**CTSK (Cathepsin K) in Sus scrofa [Q9GLE3]**

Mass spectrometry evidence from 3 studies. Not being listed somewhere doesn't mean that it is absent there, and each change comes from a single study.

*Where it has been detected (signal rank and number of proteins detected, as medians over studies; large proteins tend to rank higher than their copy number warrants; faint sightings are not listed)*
longissimus dorsi muscle  #1700 of 5100 (1 study)
muscle satellite cells  #1400 of 2700 (1 study)
anterior pituitary cells  #2900 of 6400 (1 study)

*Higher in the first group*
6 months vs 0 months old, large-body Lijiang pigs, in longissimus dorsi muscle of large-body Lijiang pigs: 22x (n=3)
6 months vs 0 months old, small-body Lijiang pigs, in longissimus dorsi muscle of small-body Lijiang pigs: 5.1x (n=3)